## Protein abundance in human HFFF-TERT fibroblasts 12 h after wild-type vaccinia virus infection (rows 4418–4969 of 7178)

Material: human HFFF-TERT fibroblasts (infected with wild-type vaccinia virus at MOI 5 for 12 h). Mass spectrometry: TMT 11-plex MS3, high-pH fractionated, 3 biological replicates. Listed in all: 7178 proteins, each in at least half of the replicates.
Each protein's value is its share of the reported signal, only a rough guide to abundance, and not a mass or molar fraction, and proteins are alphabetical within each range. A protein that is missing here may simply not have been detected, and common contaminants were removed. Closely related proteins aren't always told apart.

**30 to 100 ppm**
AAMP Angio-associated migratory cell protein
ABCC5 ATP-binding cassette sub-family C member 5
ABHD10 Palmitoyl-protein thioesterase ABHD10, mitochondrial
ABL1 Tyrosine-protein kinase ABL1
ACOT8 Acyl-coenzyme A thioesterase 8
ACP2 Lysosomal acid phosphatase
ACYP1 Acylphosphatase-1
ADIRF Adipogenesis regulatory factor
AGAP3 Arf-GAP with GTPase, ANK repeat and PH domain-containing protein 3
AHDC1 Transcription factor Gibbin
AIFM2 Ferroptosis suppressor protein 1
AJUBA LIM domain-containing protein ajuba
AK5 Adenylate kinase isoenzyme 5
AKAP10 A-kinase anchor protein 10, mitochondrial
ALG11 GDP-Man:Man(3)GlcNAc(2)-PP-Dol alpha-1,2-mannosyltransferase
ALPK2 Alpha-protein kinase 2
AMFR E3 ubiquitin-protein ligase AMFR
ANGPTL4 Angiopoietin-related protein 4
ANKS1A Ankyrin repeat and SAM domain-containing protein 1A
ANTXR1 Anthrax toxin receptor 1
AP1S1 AP-1 complex subunit sigma-1A
APC Adenomatous polyposis coli protein
ARHGEF28 Rho guanine nucleotide exchange factor 28
ARID3A AT-rich interactive domain-containing protein 3A
ARID4A AT-rich interactive domain-containing protein 4A
ARL1 ADP-ribosylation factor-like protein 1
ARL6IP1 ADP-ribosylation factor-like protein 6-interacting protein 1
ASPM Abnormal spindle-like microcephaly-associated protein
ATF2 Cyclic AMP-dependent transcription factor ATF-2
ATP11B Phospholipid-transporting ATPase IF
ATP13A3 Polyamine-transporting ATPase 13A3
ATXN1 Ataxin-1
AUP1 Lipid droplet-regulating VLDL assembly factor AUP1
AVL9 Late secretory pathway protein AVL9 homolog
AXL Tyrosine-protein kinase receptor UFO
BACH1 Transcription regulator protein BACH1
BAX Apoptosis regulator BAX
BCL10 B-cell lymphoma/leukemia 10
BGN Biglycan
BIRC2 Baculoviral IAP repeat-containing protein 2
BLZF1 Golgin-45
BOLA2 BolA-like protein 2
BORCS6 BLOC-1-related complex subunit 6
BRAF Serine/threonine-protein kinase B-raf
BRCC3 Lys-63-specific deubiquitinase BRCC36
BRK1 Protein BRICK1
BST1 ADP-ribosyl cyclase/cyclic ADP-ribose hydrolase 2
BTD Biotinidase
BTN2A1 Butyrophilin subfamily 2 member A1
C19orf25 UPF0449 protein C19orf25
CAAP1 Caspase activity and apoptosis inhibitor 1
CACUL1 CDK2-associated and cullin domain-containing protein 1
CAPN7 Calpain-7
CASP6 Caspase-6
CBLB E3 ubiquitin-protein ligase CBL-B
CBX8 Chromobox protein homolog 8
CCDC134 Coiled-coil domain-containing protein 134
CCDC137 Coiled-coil domain-containing protein 137
CCDC167 Coiled-coil domain-containing protein 167
CCDC57 Coiled-coil domain-containing protein 57
CCNB1 G2/mitotic-specific cyclin-B1
CCS Copper chaperone for superoxide dismutase
CD55 Complement decay-accelerating factor
CDC42EP2 Cdc42 effector protein 2
CDCA8 Borealin
CDK2AP2 Cyclin-dependent kinase 2-associated protein 2
CDK9 Cyclin-dependent kinase 9
CDKN1B Cyclin-dependent kinase inhibitor 1B
CDR2 Cerebellar degeneration-related protein 2
CENPB Major centromere autoantigen B
CENPU Centromere protein U
CEP112 Centrosomal protein of 112 kDa
CHM Rab proteins geranylgeranyltransferase component A 1
CHSY1 Chondroitin sulfate synthase 1
CHURC1 Protein Churchill
CIZ1 Cip1-interacting zinc finger protein
CLNS1A Methylosome subunit pICln
CNOT11 CCR4-NOT transcription complex subunit 11
CNOT9 CCR4-NOT transcription complex subunit 9
COA4 Cytochrome c oxidase assembly factor 4 homolog, mitochondrial
COASY Bifunctional coenzyme A synthase
COMMD3 COMM domain-containing protein 3
COPS7B COP9 signalosome complex subunit 7b
COX7A2 Cytochrome c oxidase subunit 7A2, mitochondrial
COX7A2L Cytochrome c oxidase subunit 7A2-like, mitochondrial
CPQ Carboxypeptidase Q
CPSF4 Cleavage and polyadenylation specificity factor subunit 4
CPZ Carboxypeptidase Z
CRBN Protein cereblon
CREB1 Cyclic AMP-responsive element-binding protein 1
CRIP2 Cysteine-rich protein 2
CRTC2 CREB-regulated transcription coactivator 2
CSGALNACT2 Chondroitin sulfate N-acetylgalactosaminyltransferase 2
CSNK1E Casein kinase I isoform epsilon
CTBS Di-N-acetylchitobiase
CTSV Cathepsin L2
CUL7 Cullin-7
CYB5B Cytochrome b5 type B
CYGB Cytoglobin
CYTH3 Cytohesin-3
DAGLB Diacylglycerol lipase-beta
DAXX Death domain-associated protein 6
DCAF16 DDB1- and CUL4-associated factor 16
DCAKD Dephospho-CoA kinase domain-containing protein
DCBLD1 Discoidin, CUB and LCCL domain-containing protein 1
DCUN1D4 DCN1-like protein 4
DDI2 Protein DDI1 homolog 2
DEGS1 Sphingolipid delta(4)-desaturase DES1
DESI1 Desumoylating isopeptidase 1
DGKH Diacylglycerol kinase eta
DHODH Dihydroorotate dehydrogenase (quinone), mitochondrial
DHPS Deoxyhypusine synthase
DHRS1 Dehydrogenase/reductase SDR family member 1
DHX33 ATP-dependent RNA helicase DHX33
DMAP1 DNA methyltransferase 1-associated protein 1
DMXL1 DmX-like protein 1
DMXL2 DmX-like protein 2
DNAJB14 DnaJ homolog subfamily B member 14
DNAJC17 DnaJ homolog subfamily C member 17
DNAJC21 DnaJ homolog subfamily C member 21
DOCK6 Dedicator of cytokinesis protein 6
DOHH Deoxyhypusine hydroxylase
DOK1 Docking protein 1
DPH5 Diphthine methyl ester synthase
DPY19L1 Protein C-mannosyl-transferase DPY19L1
DPYSL4 Dihydropyrimidinase-related protein 4
DSN1 Kinetochore-associated protein DSN1 homolog
DUSP12 Dual specificity protein phosphatase 12
DYRK1A Dual specificity tyrosine-phosphorylation-regulated kinase 1A
E2F4 Transcription factor E2F4
EBAG9 Receptor-binding cancer antigen expressed on SiSo cells
ECT2 Protein ECT2
EED Polycomb protein EED
EIF1AD Probable RNA-binding protein EIF1AD
ELL RNA polymerase II elongation factor ELL
ELOVL1 Very long chain fatty acid elongase 1
ELP2 Elongator complex protein 2
ERCC6 DNA excision repair protein ERCC-6
ERI1 3'-5' exoribonuclease 1
ETS1 Protein C-ets-1
EXOSC4 Exosome complex component RRP41
EZH2 Histone-lysine N-methyltransferase EZH2
FADS3 Fatty acid desaturase 3
FAHD2A Oxaloacetate tautomerase FAHD2A, mitochondrial
FAM111A Serine protease FAM111A
FAM111B Serine protease FAM111B
FAM177A1 Protein FAM177A1
FAR1 Fatty acyl-CoA reductase 1
FASTKD5 FAST kinase domain-containing protein 5, mitochondrial
FAT4 Protocadherin Fat 4
FBXL20 F-box/LRR-repeat protein 20
FBXO28 F-box only protein 28
FBXO38 F-box only protein 38
FCF1 rRNA-processing protein FCF1 homolog
FDX1 Adrenodoxin, mitochondrial
FIGNL1 Fidgetin-like protein 1
FNBP4 Formin-binding protein 4
FNTB Protein farnesyltransferase subunit beta
FUCA2 Plasma alpha-L-fucosidase
FUNDC2 FUN14 domain-containing protein 2
FZD6 Frizzled-6
GABPB1 GA-binding protein subunit beta-1
GADD45GIP1 Large ribosomal subunit protein mL64
GALNT1 Polypeptide N-acetylgalactosaminyltransferase 1
GCDH Glutaryl-CoA dehydrogenase, mitochondrial
GDF6 Growth/differentiation factor 6
GLRX Glutaredoxin-1
GNPDA2 Glucosamine-6-phosphate deaminase 2
GOLM1 Golgi membrane protein 1
GORAB RAB6-interacting golgin
GPALPP1 GPALPP motifs-containing protein 1
GPS2 G protein pathway suppressor 2
GRAMD1A Protein Aster-A
GSTCD Glutathione S-transferase C-terminal domain-containing protein
GTF2H3 General transcription factor IIH subunit 3
GTF3C2 General transcription factor 3C polypeptide 2
GTPBP10 GTP-binding protein 10
GUF1 Translation factor GUF1, mitochondrial
GUSB Beta-glucuronidase
HDAC6 Protein deacetylase HDAC6
HDGFL3 Hepatoma-derived growth factor-related protein 3
HEG1 Protein HEG homolog 1
HEXIM1 Protein HEXIM1
HIRIP3 HIRA-interacting protein 3
HLCS Biotin--protein ligase
HSPA1L Heat shock 70 kDa protein 1-like
IDUA Alpha-L-iduronidase
IFT122 Intraflagellar transport protein 122 homolog
IFT20 Intraflagellar transport protein 20 homolog
IMPACT Protein IMPACT
INPP1 Inositol polyphosphate 1-phosphatase
INTS7 Integrator complex subunit 7
INTS8 Integrator complex subunit 8
INTS9 Integrator complex subunit 9
IQSEC2 IQ motif and SEC7 domain-containing protein 2
IRF2BP1 Interferon regulatory factor 2-binding protein 1
ISCU Iron-sulfur cluster assembly enzyme ISCU
ISG15 Ubiquitin-like protein ISG15
ISG20L2 Interferon-stimulated 20 kDa exonuclease-like 2
ISYNA1 Inositol-3-phosphate synthase 1
ITGA6 Integrin alpha-6
ITGBL1 Integrin beta-like protein 1
JAGN1 Protein jagunal homolog 1
JUN Transcription factor Jun
KAT5 Histone acetyltransferase KAT5
KATNB1 Katanin p80 WD40 repeat-containing subunit B1
KCNMA1 Calcium-activated potassium channel subunit alpha-1
KCTD10 BTB/POZ domain-containing adapter for CUL3-mediated RhoA degradation protein 3
KCTD15 BTB/POZ domain-containing protein KCTD15
KCTD5 BTB/POZ domain-containing protein KCTD5
KDM5C Lysine-specific demethylase 5C
KGD4 Alpha-ketoglutarate dehydrogenase component 4
KHDRBS3 KH domain-containing, RNA-binding, signal transduction-associated protein 3
KIAA1143 Uncharacterized protein KIAA1143
KIAA1191 Putative monooxygenase p33MONOX
KIF7 Kinesin-like protein KIF7
KLHDC4 Kelch domain-containing protein 4
KLHL7 Kelch-like protein 7
KMT2D Histone-lysine N-methyltransferase 2D
LAMTOR5 Ragulator complex protein LAMTOR5
LCMT1 Leucine carboxyl methyltransferase 1
LGMN Legumain
LIN54 Protein lin-54 homolog
LIN7C Protein lin-7 homolog C
LIX1L LIX1-like protein
LPIN1 Phosphatidate phosphatase LPIN1
LRP10 Low-density lipoprotein receptor-related protein 10
LRRC8E Volume-regulated anion channel subunit LRRC8E
LSM4 U6 snRNA-associated Sm-like protein LSm4
LYRM4 LYR motif-containing protein 4
MAGED1 Melanoma-associated antigen D1
MAGT1 Dolichyl-diphosphooligosaccharide--protein glycosyltransferase subunit MAGT1
MAN1A2 Mannosyl-oligosaccharide 1,2-alpha-mannosidase IB
MAN1B1 Endoplasmic reticulum mannosyl-oligosaccharide 1,2-alpha-mannosidase
MAP1LC3B Microtubule-associated protein 1 light chain 3 beta
MAP3K4 Mitogen-activated protein kinase kinase kinase 4
MAPK6 Mitogen-activated protein kinase 6
MAPKAPK3 MAP kinase-activated protein kinase 3
MASTL Serine/threonine-protein kinase greatwall
MBD2 Methyl-CpG-binding domain protein 2
MCCC2 Methylcrotonoyl-CoA carboxylase beta chain, mitochondrial
MCEE Methylmalonyl-CoA epimerase, mitochondrial
MEAF6 Chromatin modification-related protein MEAF6
MED14 Mediator of RNA polymerase II transcription subunit 14
MED15 Mediator of RNA polymerase II transcription subunit 15
MED17 Mediator of RNA polymerase II transcription subunit 17
MED29 Mediator of RNA polymerase II transcription subunit 29
MFF Mitochondrial fission factor
MGME1 Mitochondrial genome maintenance exonuclease 1
MICALL2 MICAL-like protein 2
MICU2 Calcium uptake protein 2, mitochondrial
MIEF1 Mitochondrial dynamics protein MIEF1
MIF4GD MIF4G domain-containing protein
MLLT1 Protein ENL
MMAB Corrinoid adenosyltransferase MMAB
MMS19 MMS19 nucleotide excision repair protein homolog
MRGBP MRG/MORF4L-binding protein
MRPL14 Large ribosomal subunit protein uL14m
MRPL18 Large ribosomal subunit protein uL18m
MRPL28 Large ribosomal subunit protein bL28m
MRPL38 Large ribosomal subunit protein mL38
MRPL43 Large ribosomal subunit protein mL43
MRPL49 Large ribosomal subunit protein mL49
MRPL51 Large ribosomal subunit protein mL51
MRPL53 Large ribosomal subunit protein mL53
MRPS18B Small ribosomal subunit protein mS40
MRPS6 Small ribosomal subunit protein bS6m
MRPS7 Small ribosomal subunit protein uS7m
MTCL2 Microtubule cross-linking factor 2
MTMR12 Myotubularin-related protein 12
MTMR3 Phosphatidylinositol-3,5-bisphosphate 3-phosphatase MTMR3
MVK Mevalonate kinase
MYO15A Unconventional myosin-XV
NAA16 N-alpha-acetyltransferase 16, NatA auxiliary subunit
NACC1 Nucleus accumbens-associated protein 1
NADK2 NAD kinase 2, mitochondrial
NANP N-acylneuraminate-9-phosphatase
NARS2 Asparaginyl-tRNA synthetase
NAV2 Neuron navigator 2
NCAPG2 Condensin-2 complex subunit G2
NCOA2 Nuclear receptor coactivator 2
NDUFA2 NADH dehydrogenase [ubiquinone] 1 alpha subcomplex subunit 2
NDUFA8 NADH dehydrogenase [ubiquinone] 1 alpha subcomplex subunit 8
NDUFAF7 Protein arginine methyltransferase NDUFAF7, mitochondrial
NDUFB4 NADH dehydrogenase [ubiquinone] 1 beta subcomplex subunit 4
NEDD4L E3 ubiquitin-protein ligase NEDD4-like
NEFM Neurofilament medium polypeptide
NEU1 Sialidase-1
NFIC Nuclear factor 1 C-type
NFIX Nuclear factor 1 X-type
NFKBIB NF-kappa-B inhibitor beta
NFYB Nuclear transcription factor Y subunit beta
NHSL3 NHS-like protein 3
NID1 Nidogen-1
NIN Ninein
NIPSNAP2 Protein NipSnap homolog 2
NIPSNAP3B Protein NipSnap homolog 3B
NLE1 Notchless protein homolog 1
NMNAT1 Nicotinamide/nicotinic acid mononucleotide adenylyltransferase 1
NPM3 Nucleoplasmin-3
NR2F2 COUP transcription factor 2
NSD3 Histone-lysine N-methyltransferase NSD3
NSMCE4A Non-structural maintenance of chromosomes element 4 homolog A
NTM Neurotrimin
NUBPL Iron-sulfur cluster transfer protein NUBPL
OBI1 ORC ubiquitin ligase 1
OPG122 mRNA-decapping protein OPG122 from Vaccinia virus
OPG135 Virion membrane protein OPG135 from Vaccinia virus
OPG191 Protein OPG191 from Vaccinia virus
OPG200 Protein OPG200 from Vaccinia virus
OTUD6B Deubiquitinase OTUD6B
P4HTM Transmembrane prolyl 4-hydroxylase
PAAT ATPase PAAT
PAK1 Serine/threonine-protein kinase PAK 1
PARVB Beta-parvin
PBX3 Pre-B-cell leukemia transcription factor 3
PDLIM2 PDZ and LIM domain protein 2
PDRG1 p53 and DNA damage-regulated protein 1
PEX11B Peroxisomal membrane protein 11B
PEX3 Peroxisomal biogenesis factor 3
PEX5 Peroxisomal targeting signal 1 receptor
PFKFB2 6-phosphofructo-2-kinase/fructose-2,6-bisphosphatase 2
PFKFB3 6-phosphofructo-2-kinase/fructose-2,6-bisphosphatase 3
PHACTR4 Phosphatase and actin regulator 4
PHAF1 Phagosome assembly factor 1
PHC3 Polyhomeotic-like protein 3
PHF21A PHD finger protein 21A
PHF23 PHD finger protein 23
PHRF1 PHD and RING finger domain-containing protein 1
PI4K2A Phosphatidylinositol 4-kinase type 2-alpha
PIGG GPI ethanolamine phosphate transferase 2, catalytic subunit
PIK3R2 Phosphatidylinositol 3-kinase regulatory subunit beta
PIK3R4 Phosphoinositide 3-kinase regulatory subunit 4
PIR Pirin
PLAT Tissue-type plasminogen activator
PLCD1 1-phosphatidylinositol 4,5-bisphosphate phosphodiesterase delta-1
PLEKHM2 Pleckstrin homology domain-containing family M member 2
PLPP3 Phospholipid phosphatase 3
PMS2 Mismatch repair endonuclease PMS2
POLR2C DNA-directed RNA polymerase II subunit RPB3
POLR2D DNA-directed RNA polymerase II subunit RPB4
POP4 Ribonuclease P protein subunit p29
PPHLN1 Periphilin-1
PPM1A Protein phosphatase 1A
PPP1R9A Neurabin-1
PPP2R2D Serine/threonine-protein phosphatase 2A 55 kDa regulatory subunit B delta isoform
PPP2R3A Serine/threonine-protein phosphatase 2A regulatory subunit B'' subunit alpha
PPP6R2 Serine/threonine-protein phosphatase 6 regulatory subunit 2
PPT1 Palmitoyl-protein thioesterase 1
PRAG1 Inactive tyrosine-protein kinase PRAG1
PRCP Lysosomal Pro-X carboxypeptidase
PRKAB2 5'-AMP-activated protein kinase subunit beta-2
PRXL2C Peroxiredoxin-like 2C
PSMB10 Proteasome subunit beta type-10
PTGR3 Prostaglandin reductase 3
PTGS2 Prostaglandin G/H synthase 2
PTPRF Receptor-type tyrosine-protein phosphatase F
PUDP Pseudouridine-5'-phosphatase
PVR Poliovirus receptor
PYURF Protein preY, mitochondrial
R3HDM1 R3H domain-containing protein 1
RAB15 Ras-related protein Rab-15
RAB27A Ras-related protein Rab-27A
RAB43 Ras-related protein Rab-43
RABEPK Rab9 effector protein with kelch motifs
RAD17 Cell cycle checkpoint protein RAD17
RAF1 RAF proto-oncogene serine/threonine-protein kinase
RALBP1 RalA-binding protein 1
RANBP10 Ran-binding protein 10
RAPGEF1 Rap guanine nucleotide exchange factor 1
RASA2 Ras GTPase-activating protein 2
RASA4B Ras GTPase-activating protein 4B
RBM5 RNA-binding protein 5
RBM7 RNA-binding protein 7
RBMS1 RNA-binding motif, single-stranded-interacting protein 1
RCL1 RNA 3'-terminal phosphate cyclase-like protein
RER1 Protein RER1
RFX1 MHC class II regulatory factor RFX1
RGPD5 RANBP2-like and GRIP domain-containing protein 5/6
RHOJ Rho-related GTP-binding protein RhoJ
RHOT2 Mitochondrial Rho GTPase 2
RIMOC1 RAB7A-interacting MON1-CCZ1 complex subunit 1
RIPK2 Receptor-interacting serine/threonine-protein kinase 2
RMDN2 Regulator of microtubule dynamics protein 2
RMND5A E3 ubiquitin-protein transferase RMND5A
RNASEH2C Ribonuclease H2 subunit C
RNF123 E3 ubiquitin-protein ligase RNF123
RNF13 E3 ubiquitin-protein ligase RNF13
RPIA Ribose-5-phosphate isomerase
RPL39 Large ribosomal subunit protein eL39
RPP38 Ribonuclease P protein subunit p38
RPS6KA4 Ribosomal protein S6 kinase alpha-4
RRP36 Ribosomal RNA processing protein 36 homolog
RUSF1 RUS family member 1
RXRB Retinoic acid receptor RXR-beta
SAMD9 Sterile alpha motif domain-containing protein 9
SAMD9L Sterile alpha motif domain-containing protein 9-like
SARS2 Serine--tRNA ligase, mitochondrial
SAV1 Protein salvador homolog 1
SBF2 Myotubularin-related protein 13
SBNO1 Protein strawberry notch homolog 1
SCAMP1 Secretory carrier-associated membrane protein 1
SCML2 Sex comb on midleg-like protein 2
SCRIB Protein scribble homolog
SDE2 Splicing regulator SDE2
SENP6 Sentrin-specific protease 6
SERPINB7 Serpin B7
SESTD1 SEC14 domain and spectrin repeat-containing protein 1
SGCB Beta-sarcoglycan
SH3D19 SH3 domain-containing protein 19
SHMT1 Serine hydroxymethyltransferase, cytosolic
SIN3B Paired amphipathic helix protein Sin3b
SIRPA Tyrosine-protein phosphatase non-receptor type substrate 1
SLC17A5 Sialin
SLC30A1 Proton-coupled zinc antiporter SLC30A1
SLC38A2 Sodium-coupled neutral amino acid symporter 2
SLFN11 Schlafen family member 11
SLIT3 Slit homolog 3 protein
SMARCAL1 SWI/SNF-related matrix-associated actin-dependent regulator of chromatin subfamily A-like protein 1
SMARCD1 SWI/SNF-related matrix-associated actin-dependent regulator of chromatin subfamily D member 1
SMYD5 Protein-lysine N-trimethyltransferase SMYD5
SNRPE Small nuclear ribonucleoprotein E
SNX25 Sorting nexin-25
SNX30 Sorting nexin-30
SORBS2 Sorbin and SH3 domain-containing protein 2
SORT1 Sortilin
SP3 Transcription factor Sp3
SPATA20 Spermatogenesis-associated protein 20
SPOUT1 28S rRNA (uridine-N(3))-methyltransferase
SPPL2A Signal peptide peptidase-like 2A
SPR Sepiapterin reductase
SPTB Spectrin beta chain, erythrocytic
SS18 Protein SSXT
SSR2 Translocon-associated protein subunit beta
STARD9 StAR-related lipid transfer protein 9
STEAP3 Metalloreductase STEAP3
STK11IP Serine/threonine-protein kinase 11-interacting protein
STON1 Stonin-1
STX2 Syntaxin-2
SUMF1 Formylglycine-generating enzyme
SYF2 Pre-mRNA-splicing factor SYF2
SYNJ2BP Synaptojanin-2-binding protein
TACC2 Transforming acidic coiled-coil-containing protein 2
TADA3 Transcriptional adapter 3
TAF1 Transcription initiation factor TFIID subunit 1
TAF4 Transcription initiation factor TFIID subunit 4
TAP2 Antigen peptide transporter 2
TARS3 Threonine--tRNA ligase 2, cytoplasmic
TASOR2 Protein TASOR 2
TBC1D10A TBC1 domain family member 10A
TBC1D17 TBC1 domain family member 17
TEP1 Telomerase protein component 1
TEX264 Testis-expressed protein 264
TFCP2 Alpha-globin transcription factor CP2
TFDP1 Transcription factor Dp-1
TFE3 Transcription factor E3
TFPI Tissue factor pathway inhibitor
TGFB1 Transforming growth factor beta-1 proprotein
THTPA Thiamine-triphosphatase
TLE3 Transducin-like enhancer protein 3
TLK1 Serine/threonine-protein kinase tousled-like 1
TMED1 Transmembrane emp24 domain-containing protein 1
TMEM106B Transmembrane protein 106B
TMEM11 Transmembrane protein 11, mitochondrial
TMEM70 Transmembrane protein 70, mitochondrial
TNFAIP8 Tumor necrosis factor alpha-induced protein 8
TNIP1 TNFAIP3-interacting protein 1
TNRC18 Trinucleotide repeat-containing gene 18 protein
TOE1 Target of EGR1 protein 1
TRAF3 TNF receptor-associated factor 3
TRAPPC4 Trafficking protein particle complex subunit 4
TRAPPC9 Trafficking protein particle complex subunit 9
TRIM2 Tripartite motif-containing protein 2
TRIM26 Tripartite motif-containing protein 26
TRMT112 Multifunctional methyltransferase subunit TRM112-like protein
TRMT61A tRNA (adenine(58)-N(1))-methyltransferase catalytic subunit TRMT61A
TSC22D4 TSC22 domain family protein 4
TSPAN6 Tetraspanin-6
TSSC4 U5 small nuclear ribonucleoprotein TSSC4
TTC21B Tetratricopeptide repeat protein 21B
TTC9C Tetratricopeptide repeat protein 9C
TTI1 TELO2-interacting protein 1 homolog
TUBGCP6 Gamma-tubulin complex component 6
TVP23B Golgi apparatus membrane protein TVP23 homolog B
TXNL4B Thioredoxin-like protein 4B
UBA52 Ubiquitin-ribosomal protein eL40 fusion protein
UBE2F NEDD8-conjugating enzyme UBE2F
UBE2L6 Ubiquitin/ISG15-conjugating enzyme E2 L6
UBL5 Ubiquitin-like protein 5
UBR3 E3 ubiquitin-protein ligase UBR3
UBXN2B UBX domain-containing protein 2B
UFM1 Ubiquitin-fold modifier 1
UFSP2 Ufm1-specific protease 2
UNC5B Netrin receptor UNC5B
UQCC2 Ubiquinol-cytochrome c reductase complex assembly factor 2
URB1 Nucleolar pre-ribosomal-associated protein 1
URGCP Up-regulator of cell proliferation
USF2 Upstream stimulatory factor 2
USP40 Ubiquitin carboxyl-terminal hydrolase 40
UTP11 Probable U3 small nucleolar RNA-associated protein 11
UTP23 rRNA-processing protein UTP23 homolog
VAMP5 Vesicle-associated membrane protein 5
VEZF1 Vascular endothelial zinc finger 1
VPS52 Vacuolar protein sorting-associated protein 52 homolog
WASHC3 WASH complex subunit 3
WDR20 WD repeat-containing protein 20
WDR45 WD repeat domain phosphoinositide-interacting protein 4
WDR7 WD repeat-containing protein 7
WIPF1 WAS/WASL-interacting protein family member 1
WIPI2 WD repeat domain phosphoinositide-interacting protein 2
WRAP53 Telomerase Cajal body protein 1
WWC3 Protein WWC3
XPNPEP3 Xaa-Pro aminopeptidase 3
XPO6 Exportin-6
YEATS2 YEATS domain-containing protein 2
YTHDF1 YTH domain-containing family protein 1
ZEB2 Zinc finger E-box-binding homeobox 2
ZFHX3 Zinc finger homeobox protein 3
ZFP91 E3 ubiquitin-protein ligase ZFP91
ZFYVE19 Abscission/NoCut checkpoint regulator
ZGPAT Zinc finger CCCH-type with G patch domain-containing protein
ZMAT2 Zinc finger matrin-type protein 2
ZNF277 Zinc finger protein 277
ZNF280C Zinc finger protein 280C
ZNF292 Zinc finger protein 292
ZNF384 Zinc finger protein 384
ZNF451 E3 SUMO-protein ligase ZNF451
ZNF532 Zinc finger protein 532
ZNF787 Zinc finger protein 787
ZNF830 Zinc finger protein 830

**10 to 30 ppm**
ATF7 Cyclic AMP-dependent transcription factor ATF-7
C18orf21 UPF0711 protein C18orf21
C5orf22 UPF0489 protein C5orf22
CHD8 Chromodomain-helicase-DNA-binding protein 8
CHUK Inhibitor of nuclear factor kappa-B kinase subunit alpha
DHRS7B Dehydrogenase/reductase SDR family member 7B
EXOC6 Exocyst complex component 6
FAM118B Protein FAM118B
GNAQ Guanine nucleotide-binding protein G(q) subunit alpha
GPC6 Glypican-6
GRB10 Growth factor receptor-bound protein 10
NECAP1 Adaptin ear-binding coat-associated protein 1
NHSL1 NHS-like protein 1
NUDT1 Oxidized purine nucleoside triphosphate hydrolase
PAAF1 Proteasomal ATPase-associated factor 1
PIGN GPI ethanolamine phosphate transferase 1
PM20D2 Xaa-Arg dipeptidase
PUM2 Pumilio homolog 2
TRIR Telomerase RNA component interacting RNase
VEZT Vezatin
VPS37C Vacuolar protein sorting-associated protein 37C
ZNF143 Zinc finger protein 143